== Arabidopsis thaliana At1g16740 – 50S ribosomal protein L20 ==

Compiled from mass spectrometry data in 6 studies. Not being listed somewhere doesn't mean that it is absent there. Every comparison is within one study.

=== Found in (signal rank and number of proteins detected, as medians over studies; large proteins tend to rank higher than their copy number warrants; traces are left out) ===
  root  rank 2700 of 7600 (3 studies, 1800 to 5200)
  whole plant  rank 3200 of 8500 (2 studies, 2100 to 4300)
  seed  rank 5300 of 7800 (1 study)